Title: CNDP1 – Beta-Ala-His dipeptidase in Salmo salar

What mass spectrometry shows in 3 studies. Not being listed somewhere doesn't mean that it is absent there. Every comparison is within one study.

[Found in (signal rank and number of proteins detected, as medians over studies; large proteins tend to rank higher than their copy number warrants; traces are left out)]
- blood serum | no. 250 of 440 (1 study)
- blood plasma | no. 230 of 370 (1 study)
- telencephalon | no. 1700 of 9700 (1 study)
- cerebellum | no. 2400 of 9300 (1 study)
- optic tectum | no. 2500 of 9400 (1 study)
- medulla oblongata | no. 2400 of 9100 (1 study)
- pituitary gland | no. 5100 of 9400 (1 study)